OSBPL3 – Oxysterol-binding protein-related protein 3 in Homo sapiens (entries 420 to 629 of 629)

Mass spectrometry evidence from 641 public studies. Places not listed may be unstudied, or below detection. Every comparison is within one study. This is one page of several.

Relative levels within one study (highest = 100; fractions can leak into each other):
  foreskin fibroblasts 100, embryoid bodies 53, embryonic stem cells 38
  foreskin fibroblasts 100, embryoid bodies 52, embryonic stem cells 46
  KG-1a cells 100, OCI-AML3 cells 86, EOL-1 cells 75, SD-1 cells 56, down to HEL92.1.7 cells 9
  SK-MEL-1 cells 100, RPMI-7951 cells 91, A375 cells 56, G-361 cells 49, down to SH-4 cells 21
  COR-L24 cells 100, SU.86.86 cells 31, KYSE-270 cells 18
  PNT2 cells membranes 100
  fractions of trophectoderm stem cells: nanovesicles 100, whole 28, extracellular vesicles 26
  CAL-33 cells 100, SK-N-AS cells 83, Jurkat cells 22, HEK293T cells 20
  HCT116 cells 100, U2OS cells 90, RPE1 cells 62, HEK293T cells 44
  SNU-387 cells 100, Hep3B cells 49, HuH-6 cells 43, Huh7 cells 25, down to PLC/PRF/5 cells 8
  LPS141 cells 100, K562 cells 98, NCI-H1975 cells 97, A431 cells 94, down to BLM cells 41
  SW1990 cells 100, AsPC-1 cells 72, HPAC cells 52, Panc 10.05 cells 46, down to MIA PaCa-2 cells 15
  K562 cells 100, U2OS cells 52, HepG2 cells 43, GAMG cells 38, down to MCF7 cells 1
  SNU-387 cells 100, Hep3B cells 50, Huh-6 cells 43, Huh7 cells 26, down to PLC/PRF/5 cells 8
  GIN31 cells 100, GIN8 cells 18, astrocytes 15
  GIN31 cells membranes 100, GIN8 cells membranes 25, astrocytes membranes 15
  K562 cells 100, NOMO-1 cells 27, MOLM-16 cells 23
  fractions of HEK293T cells: REEP5-positive ER membrane vesicles 100, microsomes 26, whole 19
  fractions of MDA-MB-231 cells: small extracellular vesicles 100, blebbisomes 52, motile vesicles 39, large extracellular vesicles 16

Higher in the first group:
  human 1BR3-hTERT immortalized fibroblasts | 6 Gy irradiation (48 h) vs untreated, in PBRM1 knockout cells | 1.7x (n=2)
  human A375 melanoma cells | TYW2 knockout vs wild type | 1.5x (n=6)
  human acute myeloid leukaemia cells | TGS1 knockdown vs control shRNA | quantified only in TGS1 knockdown (n=3)
  primary B cells isolated from human peripheral blood and cultured | EBV infection (7 days) vs uninfected | 1.7x (n=3)
  primary B cells isolated from human peripheral blood and cultured | EBV infection (14 days) vs uninfected | 2.6x (n=3)
  primary B cells isolated from human peripheral blood and cultured | EBV infection (28 days) vs uninfected | 2.7x (n=3)
  human Calu-3 cells | SARS-CoV-2 infection (24 h) vs mock | 2.1x (n=3)
  human cerebral organoids derived from stem cells | day 25 vs day 0 of differentiation | 1.6x (n=4)
  normal human dermal fibroblasts cultured in vitro | conversion into adipocyte-like cells vs non-converted fibroblasts | 1.6x (n=6)
  embryoid bodies differentiated from human H9 embryonic stem cells vs human H9 embryonic stem cells | embryoid body differentiation vs undifferentiated stem cells | 1.3x (n=3)
  microdissected parenchymal regions of pancreas from pancreatic ductal adenocarcinoma patients | neoplastic parenchyma vs histologically healthy acinar parenchyma | 2.3x (n=9)
  CD34-positive hematopoietic stem cells from mobilized peripheral blood of healthy donors, expanded in vitro | 14 days on 2D polystyrene vs day 0 | 2.1x (n=4)
  CD34-positive hematopoietic stem cells from mobilized peripheral blood of healthy donors, expanded in vitro | 14 days on 3D PDMS scaffolds vs day 0 | 2x (n=4)
  human HMC3 microglial cells | narciclasine (24 h) vs DMSO | 1.7x (n=3)
  human hTERT RPE-1 retinal pigment epithelial cells | ionizing radiation-induced senescence vs proliferating cells | 2x (n=4)
  NP-40-insoluble fraction of human IMR90 lung fibroblasts | replicative senescent vs proliferative | 1.8x (n=4)
  NP-40-insoluble fraction of human IMR90 lung fibroblasts | replicative senescent vs proliferative, both ATP-supplemented | 1.5x (n=4)
  total lysate of human IMR90 lung fibroblasts | replicative senescent vs proliferative | 1.5x (n=4)
  induced hepatocytes differentiated from human iPSCs in culture vs human induced pluripotent stem cells | induced hepatocytes vs iPSCs, both control | 1.9x (n=5)
  H9 human embryonic stem cells differentiating into induced neurons by NGN2 induction | day 2 vs day 0 of neuronal differentiation | 1.9x (n=2)
  H9 human embryonic stem cells differentiating into induced neurons by NGN2 induction | day 4 vs day 0 of neuronal differentiation | 3x (n=2)
  H9 human embryonic stem cells differentiating into induced neurons by NGN2 induction | day 6 vs day 0 of neuronal differentiation | 2.9x (n=2)
  H9 human embryonic stem cells differentiating into induced neurons by NGN2 induction | day 8 vs day 0 of neuronal differentiation | 2.7x (n=2); this study has 3 more such comparisons
  human induced pluripotent stem cells differentiated into keratinocytes in culture | day 17 of differentiation vs day 0 | 4.1x (n=5)
  human KOLF2.1J iPSCs differentiated into neurons in culture | day 3 of neuronal differentiation vs undifferentiated iPSCs | 2.6x (n=5)
  human KOLF2.1J iPSCs differentiated into neurons in culture | day 7 of neuronal differentiation vs undifferentiated iPSCs | 1.6x (n=5)
  human Jurkat T cells | activation for 18 h vs unstimulated | 1.6x (n=3)
  immortalized human KM155C25 skeletal muscle satellite cells | differentiation day 3 (72 h) vs proliferating myoblasts (day -1) | 1.3x (n=3)
  immortalized human KM155C25 skeletal muscle satellite cells | differentiation day 4 (96 h) vs proliferating myoblasts (day -1) | 1.3x (n=3)
  human MDA-MB-231 breast cancer cells vs human MCF-10A breast epithelial cells | MDA-MB-231 triple-negative breast cancer cells vs non-tumorigenic MCF-10A cells | 6.5x (n=9)
  human MO3.13 oligodendroglial cell line | PMA (96 h) vs untreated | 1.6x (n=3)
  chromatin-enriched fraction of human H9 naive pluripotent stem cells | DNMT3L knockout vs wild type | 2x (n=3)
  pancreatic cells differentiated in vitro from human embryonic stem cell line HUES8 | day 59 duct-like organoids vs day 13 pancreatic progenitors | 2.7x (n=3)
  human PaTu-8902 pancreatic cancer cells | 5 uM brequinar (7 days) vs DMSO | 1.6x (n=3)
  human RC-K8 lymphoma cell clones | ZNF217 knockout vs wild type | 1.7x (n=4)
  human induced pluripotent stem cell-derived retinal pigment epithelium monolayers | 48 h after enzymatic dissociation vs undissociated monolayer | 1.4x (n=3)
  human RPE1 cells arrested in G1 with palbociclib | enlarged cells vs contact-inhibited cells, both in palbociclib for 6 days | 1.3x (n=3)
  in vitro differentiated human SGBS adipocytes | 10 µM TBBPA vs DMSO (8 days) | 2.4x (n=4)
  in vitro differentiated human SGBS adipocytes | 10 µM TCBPA vs DMSO (8 days) | 1.7x (n=4)
  human SH-SY5Y neuroblastoma cells | retinoic acid in 10% FBS for 6 days vs undifferentiated | 4x (n=3)
  human SH-SY5Y neuroblastoma cells | retinoic acid then retinoic acid plus TPA in 10% FBS for 6 days vs undifferentiated | 7.1x (n=3)
  human SH-SY5Y neuroblastoma cells | retinoic acid then retinoic acid plus TPA in 3% FBS for 6 days vs undifferentiated | 5.1x (n=3)
  human SUM159 breast cancer cells | MZ1-resistant vs parental | 1.6x (n=4)
  human naive pluripotent stem cells differentiated in 2D culture toward trophectoderm | 2% DMSO vs N2B27 medium without DMSO | 1.5x
  human U2OS osteosarcoma cells | Nutlin-3a (24 h) vs DMSO, in parental cells | 1.7x (n=10)
  human U937 promonocytic cells | prostratin vs untreated | 1.3x (n=3)
  human UM-Chor1 chordoma cells expressing Cas9 | TBXT-inhibiting DARPin D4 vs control DARPin E3_5, both with non-targeting sgRNA | 1.6x (n=3)
  human WI-38 fibroblast cells | aging vs control | 1.3x

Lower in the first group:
  human 22Rv1 prostate cancer cells vs human RWPE-1 benign prostate epithelial cells | 22Rv1 prostate cancer cells vs benign RWPE-1 cells, both in MEM | 2x (n=3)
  human bone marrow-derived mesenchymal stromal cells expanded in culture | adipogenic differentiation (14 days) vs undifferentiated | quantified only in MSC (n=5)
  CT5-3hTERT cancer-associated fibroblast spheroids | everolimus vs DMSO | 2.4x (n=3)
  CT5-3hTERT cancer-associated fibroblast spheroids | omipalisib vs DMSO | 1.7x (n=3)
  extracellular matrix purified from cultured human dermal fibroblasts with inducible shRNA, treated with sorbitol | doxycycline-induced anti-PRSS35 shRNA vs anti-PRSS35 shRNA without doxycycline (DMSO) | 1.9x (n=3)
  human neural stem cells differentiated in culture for 14 days vs human neural stem cells in culture | 14 days of differentiation (PBS) vs undifferentiated | 2x (n=3)
  adipocytes differentiated in culture from stromal vascular fraction cells of human subcutaneous adipose tissue | rosiglitazone vs solvent control | 2.8x (n=7)
  laser-microdissected epithelial cells from human fallopian tube lesions and high-grade serous carcinoma | invasive carcinoma vs FOXJ1-negative epithelium | 2.1x (n=6)
  human HCC827 lung adenocarcinoma cells | gefitinib-resistant HCC827/GR vs parental HCC827 | 2.2x (n=3)
  human hiPSC-derived Ngn2-induced neurons vs human hiPSCs | Ngn2-induced neurons (18 days) vs hiPSCs | 3.4x (n=2)
  human iPSC-derived cells carrying doxycycline-inducible NGN2, cultured feeder-free | day 7 of neuronal induction vs undifferentiated iPSCs | 3x (n=3)
  human iPSC-derived cells carrying doxycycline-inducible NGN2, cultured feeder-free | day 14 of neuronal induction vs undifferentiated iPSCs | 1.5x (n=3)
  human induced pluripotent stem cells 201B7 vs human dermal fibroblasts HDF1388 in culture | iPSC 201B7 vs parental dermal fibroblasts | 6.5x (n=3)
  human NGN3-inducible iPSC-derived neurons (NGN3m line) differentiated in culture | day 5 vs day 3 of doxycycline-induced NGN3 differentiation | 1.6x (n=3)
  human Ff-I01 iPSCs differentiated into hepatocyte-like cells in 2D culture | day 7 of differentiation vs day 0 iPSCs | 1.6x (n=3)
  human Ff-I01 iPSCs differentiated into hepatocyte-like cells in 2D culture | day 9 of differentiation vs day 0 iPSCs | 1.7x (n=3)
  human Ff-I01 iPSCs differentiated into hepatocyte-like cells in 2D culture | day 11 of differentiation vs day 0 iPSCs | 1.7x (n=3)
  human Ff-I01 iPSCs differentiated into hepatocyte-like cells in 2D culture | day 13 of differentiation vs day 0 iPSCs | 2x (n=3); this study has 2 more such comparisons
  human jejunal enteroids derived from adult stem cells | basal-out suspension culture vs Matrigel culture, both in differentiation medium for 6 days | 1.8x (n=4)
  human jejunal enteroids derived from adult stem cells | apical-out suspension culture vs Matrigel culture, both in differentiation medium for 6 days | 1.6x (n=4)
  human K562 cells with SNORD127 gene inactivated | PMA vs untreated, in SNORD127-inactivated cells | 1.8x (n=3)
  human K562 chronic myeloid leukemia cells and their imatinib-resistant derivative ImR | imatinib-resistant ImR vs parental K562, both drug-free | 1.5x (n=4)
  liver tissue from patients with hepatocellular carcinoma | hepatocellular carcinoma tumor vs adjacent non-tumor tissue | 2.1x (n=124)
  human LNCaP prostate cancer cells vs human RWPE-1 benign prostate epithelial cells | LNCaP prostate cancer cells vs benign RWPE-1 cells, both in MEM | 2.1x (n=3)
  in vitro polarized macrophages derived from blood monocytes of healthy donors | M1 polarization (LPS + IFN-gamma) vs M2 polarization (IL-4 + IL-13) | 1.9x (n=3)
  human NB1 neuroblastoma cells | ALKAL2 with lorlatinib vs ALKAL2 alone, 24 h | 1.5x (n=2)
  human ReNcell neural stem cells differentiated into neurons | day 3 vs day 0 of neuronal induction, 2D culture | 1.5x (n=2)
  human ReNcell neural stem cells differentiated into neurons | day 8 vs day 0 of neuronal induction, 2D culture | 1.7x (n=2)
  human ReNcell neural stem cells differentiated into neurons | day 18 vs day 0 of neuronal induction, 2D culture | 1.6x (n=2)
  in vitro differentiated human SGBS adipocytes | rosiglitazone vs DMSO (8 days) | 1.6x (n=3)
  in vitro differentiated human SGBS adipocytes | 10 µM TBBPS vs DMSO (8 days) | 1.5x (n=4)
  in vitro differentiated human SGBS adipocytes | 10 µM TCBPS vs DMSO (8 days) | 1.5x (n=4)
  human SH-SY5Y neuroblastoma cells | differentiated vs undifferentiated, wild type | quantified only in Undiff WT (n=3)
  patient-derived SU-DIPGXIII diffuse midline glioma cells | FB23-2 (8 µM, 24 h) vs DMSO | quantified only in DMSO control (n=3)

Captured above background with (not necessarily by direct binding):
  co-immunoprecipitations from human A549-ACE2 cells | anti-SND1 pull-down vs IgG, SARS-CoV-2 infected cells | 3.8x (n=2)
  biotinylated RNA pull-downs from human aortic smooth muscle cell lysate | NUDT6 lncRNA pull-down vs control RNA pull-down | 2.6x (n=6)
  anti-HA pull-downs from human cultured cells arrested in mitosis with nocodazole and treated with BI-2536 | PLK1-3HA pull-down vs control pull-down | 4.8x (n=6)
  streptavidin bead pull-downs from lysates of differentiated human KM571 muscle cells | LNA phosphorothioate SSO pull-down vs beads alone | quantified only in LNA SSO (n=3)
  streptavidin bead pull-downs from lysates of differentiated human KM571 muscle cells | 2'MOE phosphorothioate SSO pull-down vs beads alone | quantified only in 2'MOE SSO (n=3)
  streptavidin pull-downs of BioID-labelled proteins from human Flp-In T-REx 293 cells | PIH1D1 BioID vs EGFP BioID, starvation | quantified only in PIH1D1 starved (n=3)
  anti-V5 nanobody pull-downs from Toxoplasma gondii ME49-infected human foreskin fibroblasts | V5-MOSPD2 pull-down vs untagged control pull-down | quantified only in V5-MOSPD2 bait (n=2)
  anti-HA pull-downs from human glioblastoma cells | CD47 pull-down vs control vector | 2.4x (n=3)
  immunoprecipitates from DSP-crosslinked human HCT116 cells | anti-PDZD8 immunoprecipitation vs no-antibody control | 16x (n=3)
  immunoprecipitates from DSP-crosslinked human HCT116 cells | anti-Protrudin immunoprecipitation vs no-antibody control | 83x (n=3)
  pull-downs with recombinant K57A-Rlig1 from lysates of human HEK293 Rlig1-knockout cells vs pull-downs with beads alone from lysates of human HEK293 Rlig1-knockout cells | K57A-Rlig1 pull-down vs bead control, unstressed cells | 4.8x (n=3)
  streptavidin pull-downs from human HEK293T (Flp-In T-REx 293) cells with tetracycline-induced expression of the biotin ligase BirA*, grown with biotin | PSMA4-BirA* pull-down vs BirA* alone | 2.7x (n=4)
  streptavidin pull-downs from ER membrane fractions of human HEK293T cells treated with oleic acid | TurboID-TMEM120A vs TurboID-NES | 4.3x (n=3)
  streptavidin pull-downs of biotinylated proteins from human HMC-1.2 mast cell leukemia cells expressing IRE1α-TurboID vs streptavidin pull-downs of biotinylated proteins from human HMC-1.2 mast cell leukemia cells expressing V5-TurboID | IRE1α-TurboID vs V5-TurboID control, both with DMSO | 2.1x (n=3)
  GFP-Trap pull-downs from human hTERT-RPE1 cells stably expressing GFP-WDFY2 vs GFP-Trap pull-downs from human hTERT-RPE1 cells stably expressing GFP | GFP-WDFY2 pull-down vs GFP alone | quantified only in GFP-WDFY2 (n=3)
  RNA-binding protein pull-downs from human Jurkat T cells co-incubated with EVs from RBE cells | EV RNA-tagged pull-down vs control, 3 h co-incubation | quantified only in EV RNA 3 h (n=3)
  RNA-binding protein pull-downs from human Jurkat T cells co-incubated with EVs from RBE cells | EV RNA-tagged pull-down vs control, 5 h co-incubation | quantified only in EV RNA 5 h (n=3)
  anti-V5 pull-downs from human OVCAR5 ovarian cancer cells | V5-CT45 pull-down vs V5 alone | quantified only in OVCAR5 V5-CT45 (n=3)
  streptavidin pull-downs of biotinylated proteins from human RPE1 cells stably expressing mCherry-p62 | miniTurbo-mCherry-p62 proximity labelling vs mCherry-p62 without miniTurbo | 4.1x (n=4)
  anti-FLAG pull-downs from human SW620 colon cancer cells | Flag-Tet2CD pull-down vs empty vector pull-down | quantified only in SW620 Tet2CD (n=3, technical repeats)
  streptavidin pull-downs from human U87MG glioma cells | endocytosed biotinylated capture vs control capture, normoxia | 2.8x (n=3)

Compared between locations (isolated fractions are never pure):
  Homo sapiens | blood outgrowth endothelial cells vs umbilical vein endothelial cells, both untreated | 2.2x higher (n=3)
  Homo sapiens CD4+ T cells | nucleus vs cytosol, resting cells | 2.5x lower (n=3)
  Homo sapiens CD4+ T cells | membrane/organelle fraction vs cytosol, resting cells | 2.1x lower (n=3)
  Homo sapiens | embryonic stem cells vs foreskin fibroblasts | quantified only in Fibroblasts (n=3)
  Homo sapiens | fibroblasts vs embryonic stem cells | 3x higher (n=3)
  Homo sapiens | fibroblasts vs iPSCs | 4.2x higher (n=3)
  Homo sapiens | foreskin fibroblasts vs H9 embryonic stem cells | 2.6x higher (n=3)
  Homo sapiens | foreskin fibroblasts vs HS980 embryonic stem cells | 2.2x higher (n=3)
  Homo sapiens foreskin fibroblasts | nuclear vs cytoplasmic fraction, mock-infected | 1.7x higher (n=3)
  Homo sapiens | HCT116 vs HCT15 cells, both with BSA vehicle | 3.3x higher (n=6)
  Homo sapiens | hepatic stellate cells vs hepatocytes | quantified only in Stellate cells (n=3)
  Homo sapiens | HepG2 cells vs PH5CH hepatocytes | 1.5x higher (n=3)
  Homo sapiens | HLE cells vs PH5CH hepatocytes | 2.1x lower (n=3)
  Homo sapiens | HT-29 cells vs iPSCs | 1.9x higher (n=3)
  extracellular vesicles from human MDA-MB-231 breast cancer cells | MoVes vs small EVs | 2.4x lower (n=3)
  Homo sapiens | ductal organoids vs exocrine tissue | quantified only in Ductal organoids (n=2)
  Homo sapiens | RKO cells vs iPSCs | 1.9x higher (n=3)
  Homo sapiens trophectoderm stem cells | extruded nanovesicles vs whole cell lysate | 2.6x higher (n=5)

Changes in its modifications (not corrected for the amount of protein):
  S11 phosphorylation (Q9H4L5): human OVCAR5 ovarian cancer cells | cisplatin for 24 h vs untreated, V5 control cells | 3x lower (n=4)
  S11 phosphorylation (Q9H4L5): human OVCAR5 ovarian cancer cells | cisplatin for 24 h vs untreated, V5-CT45 cells | 2.8x lower (n=4)
  S11 phosphorylation (Q9H4L5): human RPE-1 retinal pigment epithelial cells | DYRK1A(WT)-SFB overexpression vs parental | 1.8x lower (n=4)
  S11 phosphorylation (Q9H4L5): human RPE-1 retinal pigment epithelial cells | kinase-dead DYRK1A(K188R)-SFB vs wild-type DYRK1A-SFB overexpression | 1.8x higher (n=4)
  S173 phosphorylation (Q9H4L5): human DLD-1 cells | 10% serum (10 min) vs untreated | 14x higher (n=4)
  S173 phosphorylation (Q9H4L5): human ML-1 cells | 10% serum (10 min) vs untreated | 3.3x higher (n=4)
  S200 phosphorylation (Q9H4L5): human retinal pigment epithelial cells | USP7 inhibitor (4 h) vs untreated | 1.4x higher (n=2)
  S200 phosphorylation (Q9H4L5): human retinal pigment epithelial cells | okadaic acid vs untreated | 1.4x higher (n=3)
  S22 phosphorylation (Q9H4L5): human PANC-1 pancreatic carcinoma cells | vvDD-IL2 vaccinia virus infection vs mock | 2.8x higher (n=4)
  S251 phosphorylation (Q9H4L5): human 5637 bladder cancer cells | hypoxia and glucose deprivation vs normoxia and glucose-replete | 3.1x higher (n=3)
  S251 phosphorylation (Q9H4L5): human A549-ACE2 cells | SARS-CoV-2 infection (24 h) vs mock | 1.7x higher (n=3)
  S251 phosphorylation (Q9H4L5): human OE19 oesophageal adenocarcinoma cells | lapatinib (24 h) vs DMSO | 1.9x higher (n=3)
  S251 phosphorylation (Q9H4L5): human OVCAR5 ovarian cancer cells | cisplatin for 24 h vs untreated, V5-CT45 cells | 1.5x higher (n=4)
  S251 phosphorylation (Q9H4L5): differentiated human SGBS adipocytes at day 12 | 2 µM rosiglitazone vs solvent control | 6.3x lower (n=4)
  S251 phosphorylation (Q9H4L5): human U251 glioblastoma cells | 10 µM ALGERNON (72 h) vs untreated | 1.9x higher (n=4)
  S26 phosphorylation (Q9H4L5): human PANC-1 pancreatic carcinoma cells | vvDD-IL2 vaccinia virus infection vs mock | 2.2x higher (n=4)
  S262 phosphorylation (Q9H4L5): human BL-2 Burkitt lymphoma cells | 30 min anti-IgM stimulation vs unstimulated, both with DMSO solvent | 1.5x higher (n=2)
  S262 phosphorylation (Q9H4L5): human RPE1 epithelial cells | DYRK1B-SFB overexpression (doxycycline, 36 h) vs DYRK1B control line | 1.4x higher (n=2)
  S262 phosphorylation (Q9H4L5): human RPE-1 retinal pigment epithelial cells | DYRK1A(WT)-SFB overexpression vs parental | 1.5x lower (n=4)
  S262 phosphorylation (Q9H4L5): human RPE-1 retinal pigment epithelial cells | kinase-dead DYRK1A(K188R)-SFB vs wild-type DYRK1A-SFB overexpression | 1.6x higher (n=4)
  S265 phosphorylation (Q9H4L5): human BL-2 Burkitt lymphoma cells | 30 min anti-IgM stimulation vs unstimulated, both with DMSO solvent | 1.5x lower (n=2)
  S265 phosphorylation (Q9H4L5): human NCI-H358 lung cancer cells | MRTX1257 (24 h) vs DMSO | 1.8x lower (n=4)
  S265 phosphorylation (Q9H4L5): human Jurkat T cells | activation for 6 h vs unstimulated | 1.6x higher (n=3)
  S265 phosphorylation (Q9H4L5): human Jurkat T cells | activation for 18 h vs unstimulated | 1.6x higher (n=3)
  S265 phosphorylation (Q9H4L5): human MIA PaCa-2 pancreatic cancer cells | MRTX1257 (24 h) vs DMSO | 2.3x lower (n=4)
  S265 phosphorylation (Q9H4L5): human pancreatic ductal adenocarcinoma cells | copanlisib (24 h) vs vehicle control (24 h) | 1.7x lower (n=3)
  S265 phosphorylation (Q9H4L5): human pluripotent stem cells differentiating into cerebral organoids | 4 days vs 0 min of differentiation | 1.5x lower (n=4)
  S30 phosphorylation (Q9H4L5): human BL-2 Burkitt lymphoma cells | 30 min anti-IgM stimulation vs unstimulated, both with DMSO solvent | 1.9x higher (n=2)
  S30 phosphorylation (Q9H4L5): human MIA PaCa-2 cells | 10% serum (10 min) vs untreated | 5.7x lower (n=4)
  S30 phosphorylation (Q9H4L5): human ML-1 cells | 10% serum (10 min) vs untreated | 1.8x higher (n=4)
  S303 phosphorylation (Q9H4L5): washed blood platelets from healthy adult volunteers | CRP-XL (10 µg/ml, 5 min) vs resting | 1.3x lower (n=5)
  S303 phosphorylation (Q9H4L5): human DLD-1 cells | 10% serum (10 min) vs untreated | 2000x lower (n=4)
  S304 phosphorylation (Q9H4L5): human Jurkat T cells | activation for 18 h vs unstimulated | 1.8x higher (n=3)
  S304 phosphorylation (Q9H4L5): human OVCAR5 ovarian cancer cells | cisplatin for 24 h vs untreated, V5-CT45 cells | 3.5x lower (n=4)
  S304 phosphorylation (Q9H4L5): human retinal pigment epithelial cells | okadaic acid vs untreated | 1.5x lower (n=3)
  S304 phosphorylation (Q9H4L5): differentiated human SGBS adipocytes at day 12 | 2 µM rosiglitazone vs solvent control | 7.7x lower (n=4)
  S304 phosphorylation (Q9H4L5): human pluripotent stem cells differentiating into cerebral organoids | 8 days vs 0 min of differentiation | 1.3x higher (n=4)
  S304 phosphorylation (Q9H4L5): human SW-480 colorectal adenocarcinoma cells | LB-100 (4 µM, 12 h) vs untreated | 1.6x lower (n=4)
  S320 phosphorylation (Q9H4L5): human BL-2 Burkitt lymphoma cells | 30 min anti-IgM stimulation vs unstimulated, both with DMSO solvent | 1.6x lower (n=2)
  S34 phosphorylation (Q9H4L5): human A549 cells | HBSS starvation (1 h) vs fed DMEM | 3.7x higher (n=6)
  S34 phosphorylation (Q9H4L5): human BL-2 Burkitt lymphoma cells | 30 min anti-IgM stimulation vs unstimulated, both with DMSO solvent | 1.4x higher (n=2)
  S34 phosphorylation (Q9H4L5): human HaCaT cells | 10% serum (10 min) vs untreated | 2.2x higher (n=4)
  S34 phosphorylation (Q9H4L5): human OVCAR-8 ovarian cancer cells | brigatinib (2.5 µM, 1 h) vs untreated | 2.1x lower (n=3)
  S34 phosphorylation (Q9H4L5): human OVCAR-8 ovarian cancer cells | brigatinib (2.5 µM, 24 h) vs untreated | 2.5x lower (n=3)
  S34 phosphorylation (Q9H4L5): human RC-K8 lymphoma cell clones | ZNF217 knockout vs wild type | 1.9x higher (n=4)
  S34 phosphorylation (Q9H4L5): human SW-480 colorectal adenocarcinoma cells | LB-100 (4 µM, 12 h) vs untreated | 2x higher (n=4)
  S372 phosphorylation (Q9H4L5): human OVCAR5 ovarian cancer cells | cisplatin for 24 h vs untreated, V5 control cells | 1.9x lower (n=4)
  S372 phosphorylation (Q9H4L5): human RPE1 epithelial cells | DYRK1B-SFB overexpression (doxycycline, 36 h) vs DYRK1B control line | 1.4x lower (n=2)
  S372 phosphorylation (Q9H4L5): human RPE-1 retinal pigment epithelial cells | DYRK1A(WT)-SFB overexpression vs parental | 1.5x lower (n=4)
  S372 phosphorylation (Q9H4L5): human RPE-1 retinal pigment epithelial cells | kinase-dead DYRK1A(K188R)-SFB vs wild-type DYRK1A-SFB overexpression | 1.4x higher (n=4)
  S372 phosphorylation (Q9H4L5): human U251 glioblastoma cells | 10 µM ALGERNON (72 h) vs untreated | 1.6x higher (n=4)
  S410 phosphorylation (Q9H4L5): human RPE-1 retinal pigment epithelial cells | DYRK1A(WT)-SFB overexpression vs parental | 1.3x lower (n=4)
  S410 phosphorylation (Q9H4L5): human SW837 colorectal cancer cells | MRTX1257 (72 h) vs DMSO | 1.4x lower (n=4)
  S410 phosphorylation (Q9H4L5): human U251 glioblastoma cells | 10 µM ALGERNON (72 h) vs untreated | 1.6x higher (n=4)
  S425 phosphorylation (Q9H4L5): human HCT116 cells | Salmonella infection (2 h) vs uninfected | 1.5x higher (n=3)
  S425 phosphorylation (Q9H4L5): human pancreatic ductal adenocarcinoma cells | copanlisib (24 h) vs vehicle control (24 h) | 3.1x lower (n=3)
  S425 phosphorylation (Q9H4L5): human pancreatic ductal adenocarcinoma cells | copanlisib plus subasumstat (24 h) vs vehicle control (24 h) | 2.6x lower (n=3)
  S425 phosphorylation (Q9H4L5): human RPE-1 retinal pigment epithelial cells | DYRK1A(WT)-SFB overexpression vs parental | 2x lower (n=4)
  S425 phosphorylation (Q9H4L5): human RPE-1 retinal pigment epithelial cells | kinase-dead DYRK1A(K188R)-SFB vs wild-type DYRK1A-SFB overexpression | 1.9x higher (n=4)
  S425 phosphorylation (Q9H4L5): human SW-480 colorectal adenocarcinoma cells | LB-100 (4 µM, 12 h) vs untreated | 2.8x higher (n=4)
  S425 phosphorylation (Q9H4L5): human U251 glioblastoma cells | 10 µM ALGERNON (72 h) vs untreated | 2.3x higher (n=4)
  S437 phosphorylation (Q9H4L5): human BL-2 Burkitt lymphoma cells | 30 min anti-IgM stimulation vs unstimulated, both with DMSO solvent | 1.9x lower (n=2)
  S437 phosphorylation (Q9H4L5): human cardiac myocytes (HCM) in culture | 10% serum (10 min) vs untreated | 1.8x lower (n=4)
  S437 phosphorylation (Q9H4L5): human HCT116 cells | Salmonella infection (30 min) vs uninfected | 1.7x higher (n=3)
  S437 phosphorylation (Q9H4L5): human HCT116 cells | Salmonella infection (2 h) vs uninfected | 1.9x higher (n=3)
  S437 phosphorylation (Q9H4L5): human U251 glioblastoma cells | 10 µM ALGERNON (72 h) vs untreated | 1.7x higher (n=4)
  S765 phosphorylation (Q9H4L5): human DLD-1 cells | 10% serum (10 min) vs untreated | 15x lower (n=4)
  S765 phosphorylation (Q9H4L5): human ML-1 cells | 10% serum (10 min) vs untreated | 2.2x lower (n=4)
  T249 phosphorylation (Q9H4L5): human RPE1 epithelial cells | DYRK1B-SFB overexpression (doxycycline, 36 h) vs DYRK1B control line | 1.8x higher (n=2)
  T325 phosphorylation (Q9H4L5): human RPE1 epithelial cells | DYRK1B-SFB overexpression (doxycycline, 36 h) vs DYRK1B control line | 1.8x lower (n=2)